# Homo sapiens IL1RAPL1, Interleukin-1 receptor accessory protein-like 1 [Q9NZN1]

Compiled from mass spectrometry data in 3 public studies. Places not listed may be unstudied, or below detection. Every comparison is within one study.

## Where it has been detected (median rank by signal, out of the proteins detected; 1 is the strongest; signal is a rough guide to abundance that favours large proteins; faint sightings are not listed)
- prefrontal cortex [#3500 of 8500 (1 study)]
- brain [#4300 of 6300 (1 study)]

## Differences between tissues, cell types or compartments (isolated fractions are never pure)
- density fraction 4 (endo-lysosomal-enriched EVs) vs fraction 1 (plasma membrane-enriched EVs), in extracellular vesicles isolated by density gradient from postmortem brain tissue of individuals with Alzheimer's disease: 1.9× lower (n=8)